Danio rerio UDP-glucuronosyltransferase (ugt1a1) [F1QAF6]

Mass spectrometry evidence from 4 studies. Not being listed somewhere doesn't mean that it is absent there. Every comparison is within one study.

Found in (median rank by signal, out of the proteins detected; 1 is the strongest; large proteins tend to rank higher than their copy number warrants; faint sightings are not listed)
gastrointestinal tract: no. 230 of 1700 (1 study)
gut: no. 130 of 480 (1 study)
larva: no. 1100 of 6000 (1 study)
liver: no. 980 of 5200 (1 study)